**SAOUHSC_02660 Magnesium transporter CorA family protein, Staphylococcus aureus**

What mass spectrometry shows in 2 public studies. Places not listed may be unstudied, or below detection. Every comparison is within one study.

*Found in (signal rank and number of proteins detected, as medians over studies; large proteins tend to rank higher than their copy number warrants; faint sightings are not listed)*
- cultured cells  rank 1000 of 1500 (1 study)

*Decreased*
- ciprofloxacin-sensitive Staphylococcus aureus (strain NCTC 8325 background); A549 cell infection environment vs TSB medium: 2.7x (n=3)
- ciprofloxacin-resistant Staphylococcus aureus (strain NCTC 8325 background) vs ciprofloxacin-sensitive Staphylococcus aureus (strain NCTC 8325 background); ciprofloxacin-resistant vs ciprofloxacin-sensitive strain, both in TSB medium: 1.6x (n=3)